## Alanine aminotransferase 2, mitochondrial (ALAAT2) in Arabidopsis thaliana [Q9LDV4]

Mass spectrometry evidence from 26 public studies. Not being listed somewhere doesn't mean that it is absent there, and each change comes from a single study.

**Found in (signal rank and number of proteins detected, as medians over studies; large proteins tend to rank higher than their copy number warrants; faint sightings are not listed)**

* cell suspension culture; rank 790 of 4800 (1 study)
* cultured cells; rank 1000 of 3500 (3 studies, 880 to 2300)
* leaf epidermis (Arabidopsis thaliana with Fusarium graminearum); rank 1500 of 3600 (1 study)
* leaf epidermis; rank 1800 of 3700 (1 study)
* seed; rank 2600 of 7800 (1 study)
* seedling; rank 2100 of 5000 (9 studies, middle half 1900 to 3000)
* whole plant; rank 2400 of 4900 (3 studies, 1900 to 2900)
* leaf; rank 2200 of 3700 (1 study)

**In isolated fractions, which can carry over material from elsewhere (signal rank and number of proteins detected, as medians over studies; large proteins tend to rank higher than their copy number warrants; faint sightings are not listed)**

* cell suspension culture, soluble fraction; rank 590 of 6000 (1 study)
* hypocotyl, cytosol; rank 690 of 2900 (1 study)

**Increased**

* ciaf1-1 mutant vs wild type Col-0 [leaves of mature rosette of Arabidopsis thaliana]: 1.7× (n=2)
* iron deficiency vs control [rosette leaves of hydroponically grown Arabidopsis thaliana Col-0 plants]: 3.7× (n=4)
* simultaneous copper and iron deficiency vs control [rosette leaves of hydroponically grown Arabidopsis thaliana Col-0 plants]: 6.9× (n=4)
* pNHP1 line vs wild type [leaves of 28-day-old Arabidopsis thaliana plants]: 1.7× (n=3)
* pNHP2 line vs wild type [leaves of 28-day-old Arabidopsis thaliana plants]: 1.9× (n=3)
* bpg2 mutant with heterozygous uS10c deletion vs wild type [3-day-old Arabidopsis thaliana seedlings]: 1.7× (n=3)
* 150 mM NaCl for 2 days vs untreated, in Col-0 [seedlings of Arabidopsis thaliana Col-0]: 1.7× (n=3)
* carbon starvation vs control with carbon [Arabidopsis thaliana Col-0 plants]: 3.7× (n=4)
* nitrogen starvation vs control with nitrogen, in atg5 knockout [Arabidopsis thaliana plants]: 1.8× (n=4)
* carbon starvation vs control with carbon, in atg7 knockout [Arabidopsis thaliana plants]: 2.4× (n=4)
* nitrogen starvation vs control with nitrogen, in atg7 knockout [Arabidopsis thaliana plants]: 1.9× (n=4); this study has 2 more such comparisons

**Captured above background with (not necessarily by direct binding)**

* IMTACT affinity-purified vs crude mitochondrial fraction, flower buds [mitochondria from flower buds of Arabidopsis thaliana expressing the IMTACT construct]: 2.4× (n=4)
* MTF BirA mitochondrial pull-down vs wild-type control pull-down [streptavidin pull-downs of mitochondria from Arabidopsis thaliana root cell cultures]: 2.8× (n=3)
* mRACE pull-down of MTF-labelled mitochondria vs wild-type negative control, root cultures [mRACE affinity purifications from Arabidopsis thaliana root cultures]: 4× (n=3)